Chaetomium thermophilum CTHT_0042770 (Altered inheritance of mitochondria protein 21) [G0SAM1]

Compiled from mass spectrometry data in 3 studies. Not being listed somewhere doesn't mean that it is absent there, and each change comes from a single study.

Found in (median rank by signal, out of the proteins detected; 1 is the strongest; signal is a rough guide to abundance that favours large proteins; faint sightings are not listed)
mycelium | rank 500 of 3700 (1 study)
cultured cells | rank 960 of 5000 (1 study)

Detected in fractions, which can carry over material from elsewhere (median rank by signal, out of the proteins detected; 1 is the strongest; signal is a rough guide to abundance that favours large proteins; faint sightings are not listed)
cultured cells, high-molecular-weight SEC fractions | rank 360 of 3000 (1 study)